9,10-Epoxystearic acid

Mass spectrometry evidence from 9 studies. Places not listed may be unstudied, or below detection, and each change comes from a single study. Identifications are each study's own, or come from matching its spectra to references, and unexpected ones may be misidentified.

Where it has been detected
blood plasma (Homo sapiens)	3 studies
corpus luteum (Bos taurus)	1 study
umbilical cord blood plasma (Homo sapiens)	1 study
bronchoalveolar lavage fluid (Macaca mulatta)	1 study
left lung (Macaca mulatta)	1 study
right lung (Macaca mulatta)	1 study
trachea (Macaca mulatta)	1 study
adipose tissue (Mus musculus)	1 study
liver (Mus musculus)	1 study
blood plasma (Ovis aries)	1 study
adipose tissue (Ovis aries)	1 study
pulmonary artery (Ovis aries)	1 study